## Helix-loop-helix protein 30 (hlh-30), Caenorhabditis elegans [H2KZZ2]

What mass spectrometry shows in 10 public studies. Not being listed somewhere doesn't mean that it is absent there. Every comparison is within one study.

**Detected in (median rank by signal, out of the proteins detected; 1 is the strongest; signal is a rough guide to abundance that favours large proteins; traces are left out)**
- whole organism; no. 2600 of 4500 (3 studies, 2100 to 3300)
- whole body; no. 2800 of 5100 (3 studies, 2300 to 3400)
- whole animal; no. 3800 of 6000 (1 study)

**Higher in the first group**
- UV-B (60 mJ/cm2, 6 h) vs mock treatment — whole L1 larvae of Caenorhabditis elegans (wild type N2) — 1.6-fold (n=5)
- UV-B (60 mJ/cm2, 6 h) vs mock treatment — whole L1 larvae of Caenorhabditis elegans lin-52(n771) mutants — 1.6-fold (n=5)
- day 5 vs day 1 of adulthood, wild type — whole adult C. elegans worms — 2.6-fold (n=4)
- day 15 vs day 1 of adulthood, wild type — whole adult C. elegans worms — 1.9-fold (n=4)
- tif-1A RNAi vs control RNAi at adult day 12 — whole adult Caenorhabditis elegans worms fed E. coli HT115 — 1.5-fold (n=5)

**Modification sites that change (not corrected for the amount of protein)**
- S199 phosphorylation (H2KZZ2): daf-15 knockdown vs control — L1 larvae of Caenorhabditis elegans — 2.5-fold higher (n=10)
- S227 phosphorylation (H2KZZ2): daf-15 knockdown vs control — L1 larvae of Caenorhabditis elegans — 3.3-fold higher (n=10)